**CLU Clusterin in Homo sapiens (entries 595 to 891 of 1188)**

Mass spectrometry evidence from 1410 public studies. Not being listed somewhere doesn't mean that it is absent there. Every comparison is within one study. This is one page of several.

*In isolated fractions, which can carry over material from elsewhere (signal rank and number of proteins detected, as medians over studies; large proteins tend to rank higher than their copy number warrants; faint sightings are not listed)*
ascites, extracellular vesicles — no. 28 of 1600 (2 studies, 22 to 34)
mesenchymal stromal cells, extracellular vesicles — no. 34 of 2200 (1 study)
Expi293F cells, extracellular vesicles — no. 42 of 2900 (1 study)
induced pluripotent stem cells, culture medium — no. 32 of 1600 (1 study)
carotid atherosclerotic plaque, extracellular vesicles — no. 26 of 980 (2 studies)
SW1573 cells, culture medium — no. 26 of 970 (1 study)
HepG2 cells, culture medium — no. 28 of 1100 (1 study)
ASC52telo cells, extracellular vesicles — no. 52 of 3700 (1 study)
aortic valve, extracellular vesicles — no. 27 of 900 (1 study)
breast cancer cell lines, culture medium — no. 35 of 1500 (1 study)
aorta, heparin cation exchange peak — no. 42 of 1900 (1 study)
MCF-7 cells, extracellular vesicles — no. 44 of 2000 (4 studies, 24 to 110)
colorectal cancer cell lines, culture medium — no. 65 of 4100 (1 study)
MIHA cells, extracellular vesicles — no. 43 of 1800 (1 study)
SW480 cells, extracellular vesicles — no. 46 of 2000 (1 study)
MIA PaCa-2 cells, culture medium — no. 53 of 2500 (3 studies, 48 to 98)
Man-13 embryonic stem cells, culture medium — no. 51 of 2300 (1 study)
HCT116 cells, culture medium — no. 53 of 2400 (2 studies, 18 to 88)
endometrial tumor, extracellular vesicles — no. 33 of 900 (1 study)
hemodialysis filter membrane eluate, eluate — no. 36 of 1000 (1 study)
cerebrospinal fluid, extracellular vesicles — no. 34 of 880 (2 studies, 5 to 62)
breast milk, milk serum — no. 16 of 200 (1 study)
RL95-2 cells, extracellular vesicles — no. 44 of 1400 (1 study)
adipocytes, culture medium — no. 47 of 1600 (1 study)
amniotic fluid, depleted of abundant proteins (Homo sapiens with Human cytomegalovirus) — no. 37 of 960 (1 study)
glomerulus, extracellular matrix-enriched fraction — no. 39 of 1100 (1 study)
wound fluid, peptide fraction (<30 kDa filtrate) — no. 35 of 840 (1 study)
brain microvessels, microvessels — no. 49 of 1600 (1 study)
blood serum, extracellular vesicles — no. 30 of 580 (2 studies, 28 to 32)
musculoskeletal amyloidoma, Congo red-positive regions — no. 20 of 260 (1 study)
SW480 cells, culture medium — no. 76 of 3700 (2 studies, 51 to 100)
MHCC97L cells, culture medium — no. 42 of 1100 (1 study)
iPSC-derived astrocytes, extracellular vesicles (Homo sapiens with JC polyomavirus) — no. 77 of 3600 (1 study)
platelets, secretome — no. 56 of 1900 (1 study)
blood plasma, extracellular vesicles (Homo sapiens with Mycobacterium tuberculosis) — no. 16 of 140 (1 study)
breast adipose tissue, extracellular vesicles — no. 64 of 2300 (1 study)
blood plasma, HDL — no. 19 of 200 (1 study)
MDA-MB-231 cells, extracellular vesicles — no. 57 of 1800 (3 studies, 48 to 300)
amniotic epithelial cells, culture medium — no. 41 of 890 (1 study)
kidney tubulointerstitium, extracellular matrix-enriched fraction — no. 59 of 1500 (1 study)
HCT116 cells, extracellular vesicles — no. 65 of 1800 (1 study)
lung, extracellular matrix — no. 27 of 320 (1 study)
blood plasma, depleted of abundant proteins — no. 33 of 450 (43 studies, middle half 26 to 42)
blood plasma, perchloric acid-soluble fraction — no. 40 of 660 (1 study)
bone marrow, extracellular vesicles — no. 48 of 950 (1 study)
H2228 cells, culture medium — no. 57 of 1300 (1 study)
HEK293 cells, culture medium — no. 68 of 1900 (2 studies, 65 to 72)
Huh7 cells, culture medium — no. 60 of 1400 (1 study)
cancer-associated fibroblasts, culture medium — no. 100 of 4100 (1 study)
osteochondral explant culture medium, culture medium — no. 34 of 450 (1 study)
cerebellum, extracellular matrix — no. 32 of 390 (1 study)
iPSC-derived astrocytes, extracellular vesicles — no. 99 of 3600 (1 study)
atherosclerotic plaque, culture medium — no. 36 of 470 (1 study)
kidney machine perfusate, depleted of abundant proteins — no. 41 of 600 (1 study)
blood serum, pH 3 aqueous phase fraction — no. 19 of 130 (1 study)
blood serum, extracellular vesicles (Homo sapiens with Mycobacterium tuberculosis) — no. 33 of 390 (1 study)
blood plasma, extracellular vesicles — no. 46 of 740 (16 studies, middle half 18 to 66)
A431 cells, culture medium — no. 57 of 1100 (1 study)
primary hepatocytes, culture medium — no. 50 of 870 (1 study)
blood plasma, depleted of abundant proteins (Homo sapiens with Salmonella enterica) — no. 32 of 350 (1 study)
blood serum, depleted of abundant proteins — no. 36 of 430 (20 studies, middle half 30 to 42)
brain microvascular endothelial cells, culture medium — no. 71 of 1700 (1 study)
urine, extracellular vesicles — no. 56 of 1000 (12 studies, middle half 30 to 130)
HUVEC, culture medium — no. 99 of 3100 (1 study)
adipose-derived mesenchymal stromal cells, culture medium — no. 52 of 870 (4 studies, 6 to 190)
T98G cells, culture medium — no. 38 of 450 (1 study)
MHCCLM3 cells, extracellular vesicles — no. 70 of 1500 (1 study)
brain tumor, extracellular matrix — no. 34 of 340 (1 study)
seminal plasma, extracellular vesicles — no. 88 of 2200 (1 study)
mesenchymal stem cells, culture medium — no. 59 of 950 (1 study)
palmar fascia, decellularized extracellular matrix — no. 40 of 430 (1 study)
MHCC97L cells, extracellular vesicles — no. 74 of 1500 (1 study)
HaCaT cells, culture medium — no. 65 of 1100 (3 studies, 8 to 69)
MDA-MB-468 cells, culture medium — no. 96 of 2400 (1 study)
blood serum, pH 11 aqueous phase fraction — no. 26 of 180 (1 study)
retina, extracellular vesicles — no. 70 of 1300 (1 study)
cord blood plasma, depleted of abundant proteins — no. 23 of 140 (1 study)
SK-OV-3 cells, extracellular vesicles — no. 67 of 1200 (1 study)
prefrontal cortex, extracellular matrix — no. 37 of 350 (1 study)
colorectal cancer organoids, culture medium — no. 120 of 3700 (1 study)
cerebral cortex, microvessels — no. 160 of 6100 (1 study)
T-47D cells, extracellular vesicles — no. 54 of 690 (1 study)
platelet releasate, secreted proteins — no. 27 of 170 (1 study)
lung scaffold, decellularized extracellular matrix — no. 46 of 480 (1 study)
HEK293T cells, culture medium — no. 84 of 1600 (1 study)
bone marrow mesenchymal stromal cells, culture medium — no. 95 of 1900 (1 study)
fetal cortex cerebroids, soluble ECM fraction — no. 120 of 2800 (1 study)
blood plasma, extracellular vesicles (Homo sapiens with Leishmania infantum) — no. 38 of 300 (1 study)
synovial fluid, depleted of abundant proteins — no. 41 of 350 (1 study)
pancreatic cells, culture medium — no. 43 of 370 (1 study)
milk, extracellular vesicles — no. 27 of 140 (1 study)
H1975 cells, culture medium — no. 78 of 1200 (1 study)
Wharton's jelly mesenchymal stem cells, culture medium — no. 25 of 120 (1 study)
ascites, depleted of abundant proteins — no. 47 of 420 (1 study)
brain microvascular endothelial cells, extracellular vesicles (Homo sapiens with Escherichia coli) — no. 80 of 1200 (1 study)
breast fibroblasts, extracellular vesicles — no. 80 of 1100 (1 study)
blood serum, pH 7 aqueous phase fraction — no. 31 of 170 (1 study)
BT-549 cells, extracellular vesicles — no. 25 of 110 (1 study)
anterior tibialis tendon, fascicles — no. 21 of 78 (1 study)
hippocampus, extracellular matrix — no. 54 of 500 (1 study)
pancreatic cancer cell lines, culture medium — no. 130 of 2900 (2 studies, 100 to 160)
blood plasma, bead-enriched proteins — no. 39 of 240 (1 study)
WI-26 fibroblasts, culture medium — no. 110 of 2000 (1 study)
Capan-2 cells, culture medium — no. 62 of 560 (1 study)
lung, extracellular vesicles — no. 110 of 1800 (1 study)
breast, extracellular matrix — no. 62 of 540 (1 study)
RKO cells, culture medium — no. 130 of 2200 (1 study)
frontal cortex, sarkosyl-insoluble fraction — no. 130 of 2100 (1 study)
ascites, soluble fraction — no. 55 of 380 (1 study)
fibroblasts, culture medium — no. 90 of 970 (2 studies, 79 to 100)
adipose-derived stem cells, culture medium — no. 78 of 700 (1 study)
platelet-rich fibrin bioink secretome, secretome — no. 34 of 130 (1 study)
palmar fascia, culture medium — no. 35 of 140 (1 study)
MDA-MB-231 cells, culture medium — no. 140 of 2300 (4 studies, 51 to 380)
iPSC-derived motor neurons, synaptosomes — no. 170 of 3300 (1 study)
Caco-2 cells, culture medium — no. 140 of 2200 (1 study)
BxPC-3 cells, extracellular vesicles — no. 78 of 650 (1 study)
liver, RIPA-insoluble fraction — no. 120 of 1600 (1 study)
AC16 cells, extracellular vesicles — no. 140 of 2000 (1 study)
ovary, extracellular matrix-enriched fraction — no. 47 of 220 (1 study)
BxPC-3 cells, extracellular vesicles (Homo sapiens with Rattus norvegicus) — no. 99 of 960 (1 study)
AsPC-1 cells, culture medium — no. 120 of 1300 (1 study)
cerebral cortex, synaptosomes — no. 96 of 840 (1 study)
MT-2 cells, extracellular vesicles (Homo sapiens with human T-lymphotropic virus 1) — no. 79 of 570 (1 study)
HNSCC cell lines, culture medium — no. 180 of 3000 (1 study)
pericardial fluid, depleted of abundant proteins — no. 69 of 380 (1 study)
placenta, extracellular matrix — no. 120 of 1100 (1 study)
retina, lysis buffer extract — no. 240 of 4400 (1 study)
glioblastoma cells, culture medium — no. 170 of 2400 (1 study)
keratinocytes, culture medium — no. 150 of 1600 (1 study)
retina, RIPA buffer extract — no. 260 of 4600 (1 study)
IMR-90 cells, culture medium — no. 63 of 270 (1 study)
blood plasma, extracellular vesicles (Mus musculus with Homo sapiens with Plasmodium vivax) — no. 61 of 250 (1 study)
NB-19 cells, culture medium — no. 110 of 750 (1 study)
Kelly cells, culture medium — no. 100 of 690 (1 study)
retinal pigment epithelium, mitochondria-enriched fraction — no. 250 of 4100 (1 study)
stem cells from human exfoliated deciduous teeth, culture medium — no. 180 of 2100 (1 study)
blood, depleted of abundant proteins — no. 110 of 710 (1 study)
hippocampus, RIPA buffer extract — no. 260 of 4200 (1 study)
H522 cells, culture medium — no. 150 of 1300 (1 study)
endothelial cells, extracellular vesicles — no. 140 of 1100 (1 study)
brain, extracellular matrix — no. 150 of 1200 (1 study)
HUVEC, extracellular matrix deposit — no. 180 of 1700 (1 study)
JEG-3 cells, extracellular vesicles — no. 180 of 1600 (1 study)
1411H cells, culture medium — no. 140 of 990 (1 study)
bronchoalveolar lavage fluid, depleted of abundant proteins — no. 150 of 1200 (2 studies, 130 to 180)
ARPE-19 cells, extracellular vesicles — no. 190 of 1700 (1 study)
omentum, extracellular matrix — no. 120 of 730 (1 study)
skin, soluble ECM extract — no. 120 of 700 (1 study)
COLO 205 cells, extracellular vesicles — no. 210 of 2100 (1 study)
engineered vascular tissue, ECM-enriched extract (guanidine) — no. 410 of 7800 (1 study)
UM-UC-3 cells, extracellular matrix — no. 120 of 650 (1 study)
leukocyte- and platelet-rich fibrin, culture medium — no. 140 of 900 (1 study)
COLO 205 cells, culture medium — no. 230 of 2200 (1 study)
white matter, extracellular vesicles — no. 290 of 3500 (1 study)
lens, urea-insoluble fraction — no. 98 of 400 (1 study)
bronchial epithelial cells, apical secretome — no. 110 of 500 (1 study)
LAPC-4 cells, extracellular vesicles — no. 370 of 5600 (1 study)
dermal fibroblasts, culture medium — no. 190 of 1500 (2 studies, 20 to 360)
T24 cells, extracellular matrix — no. 150 of 880 (1 study)
amniotic mesenchymal stem cells, culture medium — no. 160 of 970 (1 study)
saliva, extracellular vesicles — no. 150 of 900 (2 studies, 120 to 190)
circulating angiogenic cells, culture medium — no. 170 of 1100 (1 study)
HT-29 cells, extracellular vesicles — no. 250 of 2300 (1 study)
appendix, lysosome-enriched fraction — no. 250 of 2100 (1 study)
salivary pellicle, pellicle — no. 110 of 430 (1 study)
lung, soluble fraction — no. 260 of 2300 (1 study)
PANC-1 cells, extracellular vesicles — no. 270 of 2500 (1 study)
HBEC34-KT cells, culture medium — no. 390 of 5000 (1 study)
parietal cortex, extracellular matrix — no. 140 of 590 (1 study)
platelets, extracellular vesicles — no. 140 of 570 (2 studies, 87 to 200)
cingulate gyrus, sarkosyl-insoluble fraction — no. 200 of 1100 (1 study)
MCF10A cells, extracellular vesicles — no. 190 of 1000 (1 study)
JEG-3 cells, extracellular vesicles (Homo sapiens with Zika virus) — no. 240 of 1600 (1 study)
Caco-2 cells, extracellular vesicles — no. 260 of 1700 (1 study)
neuroblastoma tumoroids, culture medium — no. 220 of 1200 (1 study)
brain, sarkosyl-insoluble fraction — no. 320 of 2500 (1 study)
MEG-01 cells, secretome — no. 320 of 2300 (1 study)
virions (Zaire ebolavirus with Homo sapiens) — no. 390 of 3300 (1 study)
U2OS cells, mitochondria — no. 320 of 2100 (1 study)
Brodmann area 39 cortex, sarkosyl-insoluble fraction — no. 240 of 1200 (1 study)
pancreatic cancer stem cells, culture medium — no. 260 of 1400 (1 study)
Huh7 cells, polysomes — no. 240 of 1100 (1 study)
frontal cortex, high-speed pellet — no. 240 of 1100 (1 study)
hippocampus, lysis buffer extract — no. 470 of 4300 (1 study)
HEK293 cells, extracellular vesicles — no. 200 of 770 (1 study)
skin, cellular extract — no. 280 of 1500 (1 study)
A549 cells, early endosomes (Homo sapiens with Influenza A virus) — no. 630 of 7400 (1 study)
neuroblastoma xenograft, plasma membrane — no. 480 of 4300 (1 study)
KM12L4a cells, culture medium — no. 390 of 2700 (1 study)
angular gyrus, Sarkosyl-soluble fraction — no. 480 of 4000 (1 study)
brain white matter, myelin — no. 510 of 4600 (1 study)
PANC-1 cells, cell surface — no. 290 of 1400 (1 study)
cancer-associated myofibroblasts, culture medium — no. 240 of 1000 (1 study)
HPDE cells, culture medium — no. 340 of 2000 (1 study)
NCI-H358 cells in decellularized lung scaffold, extracellular matrix extract (Homo sapiens with Rattus norvegicus) — no. 440 of 3000 (1 study)
LNCaP cells, extracellular vesicles — no. 510 of 3800 (1 study)
AGS cells, extracellular vesicles (Homo sapiens with Helicobacter pylori) — no. 330 of 1600 (1 study)
liver, microsomes — no. 520 of 3800 (1 study)
myotubes, culture medium — no. 420 of 2500 (1 study)
HEK293T cells, extracellular vesicles — no. 410 of 2300 (4 studies, 300 to 500)
kidney organoids, extracellular matrix — no. 510 of 3500 (1 study)
A549 cells, late endosomes (Homo sapiens with Influenza A virus) — no. 730 of 7200 (1 study)
liver, low-speed pellet — no. 520 of 3600 (1 study)
HS-5 cells, culture medium — no. 390 of 1900 (1 study)
3D bone model, culture medium — no. 440 of 2300 (1 study)
LN-308 cells, culture medium — no. 300 of 1100 (1 study)
HF-TERT fibroblasts, cell surface (Homo sapiens with human cytomegalovirus) — no. 390 of 1700 (1 study)
pancreatic stellate cells, culture medium — no. 460 of 2100 (1 study)
middle frontal gyrus, membranes — no. 420 of 1700 (1 study)
cerebral cortex, insoluble fraction — no. 360 of 1200 (1 study)
HCC4018 cells, culture medium — no. 410 of 1500 (1 study)
engineered vascular tissue, soluble extract — no. 980 of 8100 (1 study)
umbilical vein endothelial cells, mitochondria — no. 590 of 2900 (1 study)
AGS cells, extracellular vesicles — no. 420 of 1400 (1 study)
LS1034 cells, culture medium — no. 870 of 5700 (1 study)
NCI-H358 tumoroids, extracellular matrix extract — no. 590 of 2500 (1 study)
LoVo cells, extracellular vesicles — no. 530 of 2000 (1 study)
HepG2 cells, mitochondria — no. 490 of 1700 (1 study)
iPSC-derived cortical neurons, insoluble fraction — no. 700 of 3200 (1 study)
SK-N-BE(2)-C cells, plasma membrane — no. 860 of 4900 (1 study)
substantia nigra, neuromelanin granules — no. 520 of 1800 (1 study)
kidney tubulointerstitium, cellular fraction — no. 550 of 2000 (1 study)
U2OS cells, mitochondria-enriched membranes — no. 770 of 3900 (1 study)
HT-29 cells, culture medium — no. 580 of 2200 (1 study)
LoVo cells, culture medium — no. 590 of 2100 (1 study)
liver, RIPA-soluble fraction — no. 610 of 2200 (1 study)
glomerulus, cellular fraction — no. 620 of 2300 (1 study)
cerebral cortex, synaptoneurosomes — no. 960 of 5400 (1 study)
fetal cortex cerebroids, insoluble extracellular matrix fraction — no. 680 of 2500 (1 study)
angular gyrus, sarkosyl-insoluble fraction — no. 1200 of 7500 (1 study)
pancreatic ductal adenocarcinoma cells, secretome — no. 770 of 3100 (1 study)
pancreatic cancer cell lines, cell surface — no. 870 of 3600 (1 study)
plasma cells, cell surface — no. 880 of 3500 (1 study)
PC-3 cells, extracellular vesicles — no. 900 of 3600 (1 study)
U2OS cells, mitochondrial membranes — no. 940 of 3600 (1 study)
vascular smooth muscle cells, extracellular vesicles — no. 1000 of 3900 (1 study)
IMR-90 cells, insoluble fraction — no. 1500 of 7300 (1 study)
NBL-S cells, plasma membrane — no. 1400 of 4800 (1 study)
HEK293 cells, mitochondria — no. 1700 of 7000 (2 studies, 1700 to 1800)
IMR-90 cells, soluble fraction — no. 2000 of 7100 (1 study)

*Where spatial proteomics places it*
endoplasmic reticulum — MRC-5 cells, A549 cells

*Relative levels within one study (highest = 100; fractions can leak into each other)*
prostate cancer cell lines 100, central nervous system cancer cell lines 86, liver cancer cell lines 75, esophagus cancer cell lines 41, down to pleura cancer cell lines 13
T47D cells 100, HCC1419 cells 39, MDA-MB-157 cells 26, HCC1143 cells 17, down to SUM149PT cells 12
BT-549 cells 100, HCC1937 cells 66, HCC2157 cells 61, MDA-MB-468 cells 42, down to MDA-MB-231 cells 22
hepatocytes 100, Kupffer cells 30, hepatic stellate cells 5, liver sinusoidal endothelial cells 3
embryoid bodies 100, induced pluripotent stem cells 34, foreskin fibroblasts 10
induced pluripotent stem cells 100, RKO cells 22, HT-29 cells 15
embryoid bodies 100, embryonic stem cells 59, foreskin fibroblasts 37
embryoid bodies 100, embryonic stem cells 91, foreskin fibroblasts 38
TT cells 100, SU.86.86 cells 9, KYSE-270 cells 7
embryonic stem cells 100, foreskin fibroblasts 77, 2102Ep cells 33
articular cartilage deep zone 100, articular cartilage middle zone 80, articular cartilage superficial zone 33
dorsal subventricular zone 100, cerebellar cortex 75, cerebellar white matter 75, spinal cord 71, down to striatum 28
skull 100, vertebra 53, pelvis 24
white adipose tissue 100, stromal vascular fraction 26, adipocytes 22
U2OS cells 100, HCT116 cells 32, RPE1 cells 4, HEK293T cells 4
Huh7 cells 100, Hep3B cells 47, HLE cells 34, PLC/PRF/5 cells 29, down to SNU-182 cells 4
MCF7 cells 100, NCI-H2030 cells 80, NCI-H1975 cells 29, LPS141 cells 23, down to SK-MEL-147 cells 13
MM.1S cells extracellular vesicles 100, H929 cells extracellular vesicles 3
lung cancer cell lines culture medium 100, cancer-associated fibroblasts culture medium 57, colorectal cancer cell lines culture medium 47, pancreatic cancer cell lines culture medium 34
NCI-H1437 cells culture medium 100, NCI-H23 cells culture medium 9, NCI-H1975 cells culture medium 4
fractions of blood serum: polymeric IgA1 fraction 100, IgA1 immune complex fraction 74, monomeric IgA1 fraction 11
SK-OV-3 cells 100, OVSAHO cells 87, NIH:OVCAR-3 cells 75, KURAMOCHI cells 69, down to IGROV1 cells 39
gastric tumor stroma 100, gastric tumor tissue immune cells 66, gastric tumor tissue 5
blood plasma 100, dermal interstitial fluid 32, red blood cells 1
fractions of aorta: anion exchange early peak 100, anion exchange late peak 77, whole extract 33
fractions of aorta: anion exchange late peak 100, heparin cation exchange peak 52, whole extract 44
fractions of MDA-MB-231 cells: small extracellular vesicles 100, large extracellular vesicles 24, blebbisomes 15, motile vesicles 8

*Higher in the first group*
human 22Rv1 prostate cancer cells; long-term zinc treatment vs untreated: 24× (n=3)
human A549 cells; PR8 wild-type influenza A virus infection vs mock: 1.5× (n=6)
human A549 cells; NS1 G184R vs NS1 G184 virus (F103/M106 background): 1.6× (n=6)
human A673 Ewing sarcoma cells with doxycycline-inducible EWSR1-FLI1 shRNA; doxycycline-induced EWSR1-FLI1 knockdown vs untreated: 2.6× (n=3)
ascending colon biopsies from pediatric patients; Crohn's disease affected area vs control: 2× (n=32)
human BEAS-2B bronchial epithelial cells; 5 µM CdCl2 (24 h) vs untreated: quantified only in 5 µM Cd (n=6)
primary human brain microvascular endothelial cells expanded in culture; 100 µM paraquat (24 h) vs untreated: 3.5× (n=3)
primary normal human bronchial epithelial cells (NHBE) grown in culture; DZNep vs vehicle, SARS-CoV infected: 1.9× (n=6)
human BT-549 breast cancer cells vs human MCF-10A breast epithelial cells; BT-549 triple-negative breast cancer cells vs non-tumorigenic MCF-10A cells: 2.3× (n=9)
human C3A hepatocellular carcinoma cells; 3D culture vs 2D culture: 3× (n=3)
human cerebral organoids derived from stem cells; day 70 vs day 0 of differentiation: 2.5× (n=4)
human cerebral organoids derived from stem cells; day 120 vs day 0 of differentiation: 5.7× (n=4)
human CHLA-10 Ewing sarcoma cells with doxycycline-inducible EWSR1-FLI1 shRNA; doxycycline-induced EWSR1-FLI1 knockdown vs untreated: 1.6× (n=3)
colorectal carcinoma tissue vs colorectal adenoma tissue; colorectal cancer vs adenoma: 2× (n=30)
primary human coronary artery endothelial cells cultured for 7 days; 1% O2 vs 20% O2 for 7 days: 2.5× (n=5)
cortical neurons differentiated from human induced pluripotent stem cells vs neural progenitor cells differentiated from human induced pluripotent stem cells; neurons vs neural progenitor cells: quantified only in Neurons (n=6)
10-week cortical organoids differentiated from human induced pluripotent stem cells vs human induced pluripotent stem cells (UCLiOO017-A-1 line); cortical organoids (IDMA medium) vs undifferentiated iPSCs: 2.2× (n=3)
10-week cortical organoids differentiated from human induced pluripotent stem cells vs human induced pluripotent stem cells (UCLiOO017-A-1 line); cortical organoids (BrainPhys medium) vs undifferentiated iPSCs: 3.5× (n=3)
human cultured cell line; 17-AAG vs DMSO, in wild-type cells: 1.9× (n=3)
human cultured cell line; 17-AAG vs DMSO, in CHIP knockout cells: 1.8× (n=3)
cultured human cells; covalent PIN1 inhibitor CL41 vs DMSO: 2.1× (n=2)
cultured human cells; covalent PIN1 inhibitor CL71 vs DMSO: 1.5× (n=2)
cultured human cells; covalent PIN1 inhibitor CL74 vs DMSO: 1.5× (n=2)
secreted proteins in conditioned medium of cultured human cells; STM METTL3 inhibitor vs DMSO: 1.3× (n=4)
human neural stem cells differentiated in culture for 14 days vs human neural stem cells in culture; 14 days of differentiation (PBS) vs undifferentiated: 1.9× (n=3)
human neocortex-derived neuroepithelial stem cell cultures; 30 days of differentiation vs undifferentiated stem cells: 19× (n=3)
human neocortex-derived neuroepithelial stem cell cultures; 60 days of differentiation vs undifferentiated stem cells: 38× (n=3)